## Pulmonary surfactant-associated protein A (Sftpa1), Rattus norvegicus [P08427]

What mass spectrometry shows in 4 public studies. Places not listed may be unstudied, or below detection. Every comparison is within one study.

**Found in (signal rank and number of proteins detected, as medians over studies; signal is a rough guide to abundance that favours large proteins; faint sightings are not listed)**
* bronchoalveolar lavage fluid; #48 of 470 (1 study)
* lung; #300 of 5100 (3 studies, 49 to 520)

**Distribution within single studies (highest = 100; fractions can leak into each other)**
* lung 100

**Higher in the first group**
* lung tissue of rats; 24 h after oleic acid vs before treatment: 2.3-fold (n=3)

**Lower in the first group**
* lung tissue of rats; 3 h after oleic acid vs before treatment: 2-fold (n=3)

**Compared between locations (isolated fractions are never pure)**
* Rattus norvegicus; kidney vs lung: quantified only in lung (n=8, technical repeats)
* Rattus norvegicus; lung vs kidney: quantified only in lung (n=4)